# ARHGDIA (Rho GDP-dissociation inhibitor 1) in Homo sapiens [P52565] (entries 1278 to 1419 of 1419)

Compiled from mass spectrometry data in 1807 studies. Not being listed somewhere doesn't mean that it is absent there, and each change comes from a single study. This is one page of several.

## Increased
hSYN1::dTomato-positive cells FACS-sorted from telencephalic organoids grown from human H9 dual reporter stem cells; day 120 vs day 40 in hSYN1::dTomato+ neurons: 1.4x (n=3)
human erythrocytes isolated from peripheral blood vs human circulating reticulocytes isolated from peripheral blood; erythrocytes vs circulating reticulocytes: 2.6x (n=4)
primary human retinal endothelial cells; miR-143 mimic vs scrambled control miRNA: 1.6x (n=4)
human SW620 colorectal adenocarcinoma cells vs human SW480 colorectal adenocarcinoma cells; SW620 vs SW480 cells: 1.5x (n=3)
post-mortem middle temporal lobe grey matter from human donors; early-onset Alzheimer's disease vs age-matched cognitively unimpaired younger controls: 2.1x (n=11)
post-mortem middle temporal lobe grey matter from human donors; late-onset Alzheimer's disease vs age-matched cognitively unimpaired older controls: 1.8x (n=31)

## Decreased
extracellular vesicles isolated from human amniotic fluid; term vs second trimester gestation: 1.8x (n=6)
human bone marrow-derived mesenchymal stromal cells expanded in culture; adipogenic differentiation (14 days) vs undifferentiated: 2.2x (n=5)
human cultured cell line; CHIP knockout vs wild type, both treated with 17-AAG: 1.5x (n=3)
extracellular matrix purified from cultured human dermal fibroblasts with inducible shRNA, treated with sorbitol; doxycycline-induced anti-PRSS35 shRNA vs anti-PRSS35 shRNA without doxycycline (DMSO): 1.9x (n=3)
human neocortex-derived neuroepithelial stem cell cultures; 30 days of differentiation vs undifferentiated stem cells: 2.4x (n=3)
human neocortex-derived neuroepithelial stem cell cultures; 60 days of differentiation vs undifferentiated stem cells: 2.6x (n=3)
human neocortex-derived neuroepithelial stem cell cultures; 90 days of differentiation vs undifferentiated stem cells: 2.2x (n=3)
human neocortex-derived neuroepithelial stem cell cultures; 120 days of differentiation vs undifferentiated stem cells: 2.5x (n=2)
culture medium of human HaCaT keratinocytes; V8 protease (24 h) vs vehicle control: 2.1x (n=5)
human HCT116 colorectal cancer cells; miR-497-5p mimic vs negative control mimic: 1.7x (n=3)
human Flp-In T-REx HEK293 cells inducibly expressing V5-FLAG-tagged GCase or empty vector; L444P GCase overexpression vs empty vector: 1.3x (n=2)
human HEK293 cells; MRPS27 knockout vs wild type: 1.7x (n=4)
human HEK293T cells; cPDS vs untreated: 1.5x (n=5)
human hematopoietic stem cells cultured ex vivo; day 11 vs day 7 of culture: 1.9x (n=4)
human HFF-1 foreskin fibroblasts; HCMV infection (72 h) vs mock, in wild-type cells: 1.6x (n=4)
human HFFF-TERT fibroblasts; MG132 (from 2 h after infection) vs no MG132, in vaccinia virus infection at 12 h: 1.4x (n=3)
human HT-1080 fibrosarcoma cells; miR-940 overexpression vs control pre-miR transfection: 1.6x (n=4)
human induced pluripotent stem cells 201B7 vs human dermal fibroblasts HDF1388 in culture; iPSC 201B7 vs parental dermal fibroblasts: 2.8x (n=3)
infrarenal abdominal aorta tissue from human adults; aneurysm tissue without thrombus vs control aorta: 1.7x (n=5)
human Ff-I01 iPSCs differentiated into hepatocyte-like cells in 2D culture; day 7 of differentiation vs day 0 iPSCs: 1.8x (n=3)
human Ff-I01 iPSCs differentiated into hepatocyte-like cells in 2D culture; day 9 of differentiation vs day 0 iPSCs: 1.5x (n=3)
human Ff-I01 iPSCs differentiated into hepatocyte-like cells in 2D culture; day 11 of differentiation vs day 0 iPSCs: 1.6x (n=3)
human Ff-I01 iPSCs differentiated into hepatocyte-like cells in 2D culture; day 13 of differentiation vs day 0 iPSCs: 1.6x (n=3); this study has 2 more such comparisons
human K029A melanoma cells; chronic BRAF-inhibitor resistant vs parental, both DMSO-treated: 1.4x (n=3)
human PaTu-8902 pancreatic cancer cells; 500 nM brequinar (24 h) vs DMSO: 1.5x (n=3)
human PaTu-8902 pancreatic cancer cells; 5 uM brequinar (24 h) vs DMSO: 1.6x (n=3)
human PaTu-8902 pancreatic cancer cells; 500 nM brequinar (7 days) vs DMSO: 2x (n=3)
human PaTu-8902 pancreatic cancer cells; 5 uM brequinar (7 days) vs DMSO: 1.8x (n=3)
human PC-3 prostate cancer cells; long-term zinc treatment vs untreated: 1.9x (n=3)
human ReNcell neural stem cells differentiated into neurons; day 18 vs day 0 of neuronal induction, 3D culture: 1.6x (n=2)
human SH-SY5Y neuroblastoma cells infected with Trypanosoma cruzi; ST8Sia2 siRNA silencing vs transfection reagent alone, both infected with T. cruzi: 1.7x (n=3)
human SH-SY5Y neuroblastoma cells; retinoic acid in 10% FBS for 6 days vs undifferentiated: 1.7x (n=3)
patient-derived SU-DIPGXIII diffuse midline glioma cells; FB23-2 (8 µM, 24 h) vs DMSO: 1.6x (n=3)
in vitro stimulated primary human T cells; chronic vs acute stimulation at day 8: 1.6x (n=3)
human U937 promonocytic cells; DON vs untreated: 1.3x (n=3)

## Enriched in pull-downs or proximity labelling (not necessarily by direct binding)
anti-HA pull-downs from human A549 cells expressing HA-tagged viral proteins; HA-SARS-CoV-2 ORF3 pull-down vs control pull-down: 5.2x (n=4)
PhastID proximity-labeling streptavidin pull-downs from human A549 cells; KRAS G12D PhastID pull-down vs no-bait control: 3.4x (n=3)
anti-FLAG pull-downs from human HCT116 cells; FLAG-KBP1 pull-down vs empty vector: 2.2x (n=7)
anti-FLAG pull-downs from human HCT116 cells; FLAG-RAC1 pull-down vs empty vector: 3.4x (n=8)
immunoprecipitates from parental human HCT116 cells; HUWE1 pull-down vs IgG control, parental cells: quantified only in Parental HUWE1 IP (n=3)
immunoprecipitates from human HCT116 cells with the wild-type HUWE1 cysteine re-introduced at the endogenous locus; HUWE1 pull-down vs IgG control, HUWE1-WT cells: quantified only in WT HUWE1 IP (n=3)
Strep-Tactin pull-downs from human HEK293 Flp-In T-REx cells stably expressing Strep-HA tagged bait proteins; PP1alpha pull-down vs GFP alone: quantified only in PP1alpha bait (n=3)
Strep-tag pull-downs from human HEK293 cells; One-STrEP-LGP2 pull-down vs One-STrEP-Cherry pull-down: 3.8x (n=3)
streptavidin pull-downs of biotinylated proteins from human HEK293 cells; TurboID-CFTR WT pull-down vs non-transfected cells: quantified only in TurboID-CFTR WT (n=4)
anti-FLAG pull-downs from human HEK293 cells stably expressing Gαq with doxycycline-inducible FLAG-RhoA; FLAG-RhoA induced with doxycycline vs no doxycycline: 110x (n=3)
streptavidin pull-downs of probe-labeled proteins from HEK293 cell lysate; 10 µM P4:30 probe vs DMSO without probe: 6x (n=4, technical repeats)
APEX2 proximity-labelling streptavidin pull-downs from human HEK293 Flp-In T-REx cells; APEX2-ULK1 vs APEX2 alone, both with FIP200 siRNA: 2.5x (n=3)
anti-Flag pull-downs from human HEK293T cells; Flag-p62 pull-down vs empty vector pull-down: quantified only in Flag-p62 (n=3)
human HEK293T cells expressing EMC3-mScarlet epitope-tag constructs; ER-tag anti-HA IP vs control-tag IP: quantified only in ER IP (n=3)
anti-GFP pull-downs from human HEK293T cells transfected with GFP constructs; BBS4-GFP pull-down vs GFP alone: quantified only in BBS4 bait (n=4)
anti-GFP pull-downs from human HEK293T cells transfected with GFP constructs; BBS6-GFP pull-down vs GFP alone: quantified only in BBS6 bait (n=4)
streptavidin pull-downs of biotinylated proteins from SGTA-knockout human HepG2 cells expressing BioID2 fusions; UBL+TPR mutant SGTA-BioID2 vs Myc-BioID2: quantified only in SGTA UBL+TPR mutant (n=3)
anti-GFP pull-downs from hTERT-immortalized human umbilical vein endothelial cells; Cdc42-GFP pull-down vs GFP alone, infected with Neisseria meningitidis: quantified only in Cdc42, infected (n=3, technical repeats)
streptavidin pull-downs of biotinylated proteins from human Jurkat T cells; Kv1.3-TurboID fusion pull-down vs non-TurboID control pull-down: 2.3x (n=3)
surface-biotinylated proteins from human NCH82 glioblastoma cells; biotin-labelled surface pull-down vs no-biotin control: quantified only in NCH82 biotin (n=3)
streptavidin pull-downs of newly synthesized extracellular matrix proteins from human NCI-H358 lung carcinoma cells grown in decellularized rat lung scaffolds; Ac4GalNAz-labelled pull-down vs vehicle (DMSO) pull-down: 2.6x (n=3)
streptavidin pull-downs from patient-derived glioblastoma culture U3047MG; endocytosed biotinylated capture vs control capture, hypoxia: quantified only in Endocytosed hypoxia (n=3)
KMT2A-rearranged B-cell precursor acute lymphoblastic leukemia patient-derived xenograft cells isolated from spleens of NSG mice; surface biotinylation pull-down vs non-biotinylated control: quantified only in Biotinylated (n=11)
streptavidin pull-downs of biotin-phenol-labeled proteins from human UW228 medulloblastoma cells expressing FRS2 fusions; FRS2-APEX2 pull-down vs FRS2-mNeonGreen no-APEX control, in serum-free medium: quantified only in APEX2 serum-free (n=3)

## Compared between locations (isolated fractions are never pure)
Homo sapiens; embryonal carcinoma cells vs foreskin fibroblasts: 2.3x lower (n=3)
Homo sapiens A549 cells; late vs early endosomes, infected without amphotericin B: 1.6x higher (n=3)
guanidine-HCl extracts of thoracic aortic aneurysm tissue from patients; anion exchange early peak vs protein extract: 1.7x lower (n=3)
guanidine-HCl extracts of thoracic aortic aneurysm tissue from patients; heparin cation exchange peak vs protein extract: 2.7x lower (n=4)
Homo sapiens ascites; EV-rich SEC fraction vs bulk protein SEC fraction: 26x higher (n=12)
Homo sapiens cardiac progenitor cells extracellular vesicles; P1 subpopulation vs unfractionated bulk sEVs: 1.6x higher (n=4)
Homo sapiens cardiac progenitor cells extracellular vesicles; P2 subpopulation vs unfractionated bulk sEVs: 1.7x lower (n=4)
small extracellular vesicles from human cardiac progenitor cell cultures, SEC-separated; P1 vs P2 subpopulation: 3x higher (n=4)
Homo sapiens CD4+ T cells; nucleus vs cytosol, resting cells: 5.7x lower (n=3)
Homo sapiens CD4+ T cells; membrane/organelle fraction vs cytosol, resting cells: 3.9x lower (n=3)
Homo sapiens; CD8+ T cells vs B cells: 1.8x higher (n=4)
cortical brain tissue of healthy adult humans; isolated cerebral vessels vs bulk cortical tissue: 7.2x lower (n=4)
Homo sapiens cultured cells; nucleus vs cytoplasm in mock-infected cells: 6.7x lower (n=4)
conditioned medium of human DiFi colorectal cancer cells grown in a 3D hollow-fiber bioreactor; heavy EVs vs small EVs: quantified only in Small EVs (n=4)
conditioned medium of human DiFi colorectal cancer cells grown in a 3D hollow-fiber bioreactor; non-vesicular fraction vs small EVs: quantified only in Small EVs (n=4)
Homo sapiens; embryonic stem cells vs foreskin fibroblasts: 2x lower (n=3)
Homo sapiens; fibroblasts vs iPSCs: 3.6x higher (n=3)
Homo sapiens; foreskin fibroblasts vs H9 embryonic stem cells: 2.4x higher (n=3)
Homo sapiens; foreskin fibroblasts vs HS980 embryonic stem cells: 2.4x higher (n=3)
Homo sapiens foreskin fibroblasts; nuclear vs cytoplasmic fraction, mock-infected: 10x lower (n=3)
Homo sapiens plasma membrane; HBMEC/ciB vs hCMEC/D3 plasma membrane: 1.6x higher (n=3)
Homo sapiens; HCT116 vs HCT15 cells, both with BSA vehicle: 1.6x higher (n=6)
Homo sapiens HEK293F cells; nuclear fraction vs cytoplasmic fraction: 21x lower (n=4)
human HEK293T cells expressing cleavable epitope-tagged REEP5; microsomes vs cell lysate: 1.4x lower (n=3)
Homo sapiens; HT-29 cells vs iPSCs: 2x higher (n=3)
Homo sapiens; HUVECs vs iPSCs: 6.3x higher (n=3)
Homo sapiens iPSC-derived cortical neurons; neurites vs somata, wild-type ZNF804A: 1.7x higher (n=5)
Homo sapiens; KURAMOCHI vs CAOV3 cells: 1.7x lower (n=6)
Homo sapiens; MCF-7 vs HEK293 cells: 1.5x lower (n=3)
extracellular vesicles from human MDA-MB-231 breast cancer cells; MoVes vs small EVs: 1.5x higher (n=3)
human neural stem cells; nucleus vs whole cell input: 4.1x lower (n=4)
human neural stem cells; nucleus vs cytosol: 5.1x lower (n=4)
Homo sapiens; stroma vs tumor epithelium: 1.7x higher (n=15)
Homo sapiens; PC3 vs 22RV1 cells, both vehicle controls in full medium: 1.5x higher (n=2)
Homo sapiens prefrontal cortex; large EVs vs small EVs, both from non-demented controls: 3.1x higher (n=3, technical repeats)
Homo sapiens; RKO cells vs iPSCs: 1.4x higher (n=3)
Homo sapiens; SCC-25 cells vs HSC-6 cells: 2.2x lower (n=3)
human SW480 colorectal cancer cells; large extracellular vesicles vs cell lysate: 1.5x higher (n=3)
human SW480 colorectal cancer cells; small membrane-bound remnants vs cell lysate: 1.6x lower (n=3)
human SW620 colorectal cancer cells; large extracellular vesicles vs cell lysate: 1.6x higher (n=3)
Homo sapiens trophectoderm stem cells; extruded nanovesicles vs whole cell lysate: 85x lower (n=5)
Homo sapiens white matter; purified myelin vs white matter homogenate: 4.2x lower (n=2)

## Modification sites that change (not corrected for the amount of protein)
K105 acetylation (P52565): human HAP1 cells; HDAC3 knockout with catalytically inactive HDAC3 vs wild type: 1.8x lower (n=3)
K141 acetylation (P52565): human HAP1 cells; HDAC3 knockout with catalytically inactive HDAC3 vs wild type: 1.5x lower (n=3)
K141 ubiquitylation (GlyGly on lysine) (P52565): left atrial appendage tissue of patients undergoing cardiac valve surgery; atrial fibrillation vs sinus rhythm: 2.2x lower (n=3)
K178 acetylation (P52565): human HAP1 cells; HDAC3 knockout with catalytically inactive HDAC3 vs wild type: 1.7x lower (n=3)
K43 acetylation (P52565): human HAP1 cells; HDAC3 knockout with catalytically inactive HDAC3 vs wild type: 2x lower (n=3)
K52 ubiquitination (GlyGly-Lys) (P52565): human A549-ACE2 cells; SARS-CoV-2 infection (24 h) vs mock: 1.7x higher (n=4)
K52 acetylation (P52565): human HAP1 cells; HDAC3 knockout with catalytically inactive HDAC3 vs wild type: 2.1x lower (n=3)
S148 phosphorylation (P52565): human cardiac myocytes (HCM) in culture; 10% serum (10 min) vs untreated: 1.8x lower (n=4)
S148 phosphorylation (P52565): human ML-1 cells; 10% serum (10 min) vs untreated: 2.1x lower (n=4)
S24 phosphorylation (P52565): human A549 cells; HBSS starvation (1 h) vs fed DMEM: 1.7x higher (n=6)
S24 phosphorylation (P52565): human retinal pigment epithelial cells; USP7 inhibitor (4 h) vs untreated: 1.5x higher (n=2)
S24 phosphorylation (P52565): human retinal pigment epithelial cells; okadaic acid vs untreated: 3.5x higher (n=3)
S24 phosphorylation (P52565): human skin-derived mast cells cultured from skin; SCF (30 min) vs untreated: quantified only in SCF 30 min (n=3)
S24 phosphorylation (P52565): human skin-derived mast cells cultured from foreskin tissue; SCF (30 min) vs untreated: quantified only in SCF 30 min (n=3)
S24 phosphorylation (P52565): human SW-480 colorectal adenocarcinoma cells; LB-100 (4 µM, 12 h) vs untreated: 2.7x higher (n=4)
S24 phosphorylation (P52565): human U251 glioblastoma cells; 10 µM ALGERNON (72 h) vs untreated: 1.5x higher (n=4)
S34 phosphorylation (P52565): human 5637 bladder cancer cells; hypoxia and glucose deprivation vs normoxia and glucose-replete: 2.3x higher (n=3)
S34 phosphorylation (P52565): washed blood platelets from healthy adult volunteers; CRP-XL (10 µg/ml, 5 min) vs resting: 3.2x higher (n=5)
S34 phosphorylation (P52565): human cardiac myocytes (HCM) in culture; 10% serum (10 min) vs untreated: 1.6x higher (n=4)
S34 phosphorylation (P52565): human retinal pigment epithelial cells; USP7 inhibitor (2 h) vs untreated: 1.7x higher (n=3)
S34 phosphorylation (P52565): human retinal pigment epithelial cells; USP7 inhibitor (4 h) vs untreated: 1.4x higher (n=2)
S34 phosphorylation (P52565): human retinal pigment epithelial cells; okadaic acid vs untreated: 1.8x higher (n=3)
S34 phosphorylation (P52565): human RPE-1 retinal pigment epithelial cells; kinase-dead DYRK1A(K188R)-SFB vs wild-type DYRK1A-SFB overexpression: 2.1x higher (n=4)
S34 phosphorylation (P52565): differentiated human SGBS adipocytes at day 12 vs human SGBS preadipocytes; differentiated adipocytes (solvent) vs preadipocytes: quantified only in preadipocytes (n=4)
S47 phosphorylation (P52565): human BL-2 Burkitt lymphoma cells; 30 min anti-IgM stimulation vs unstimulated, both with DMSO solvent: 2x lower (n=2)
S47 phosphorylation (P52565): human DLD-1 cells; 10% serum (10 min) vs untreated: 1.8x lower (n=4)
S47 phosphorylation (P52565): human NCI-H358 lung cancer cells; MRTX1257 (24 h) vs DMSO: 1.7x higher (n=4)
S47 phosphorylation (P52565): human HaCaT cells; 10% serum (10 min) vs untreated: 2.3x lower (n=4)
S47 phosphorylation (P52565): human PANC-1 pancreatic carcinoma cells; vvDD-IL2 vaccinia virus infection vs mock: 2.9x lower (n=4)
S47 phosphorylation (P52565): human retinal pigment epithelial cells; okadaic acid vs untreated: 3.9x higher (n=3)
S47 phosphorylation (P52565): differentiated human SGBS adipocytes at day 12; 2 µM rosiglitazone vs solvent control: 2x lower (n=4)
S47 phosphorylation (P52565): human skin-derived mast cells cultured from skin; SCF (30 min) vs untreated: 2.3x lower (n=3)
S47 phosphorylation (P52565): human skin-derived mast cells cultured from foreskin tissue; SCF (30 min) vs untreated: 2.3x lower (n=3)
S47 phosphorylation (P52565): human U251 glioblastoma cells; 10 µM L41 (72 h) vs untreated: 2.4x higher (n=4)
Y27 phosphorylation (P52565): human BE(2)-C MYCN-amplified neuroblastoma cells; MitoQ vs untreated: quantified only in MitoQ (n=3)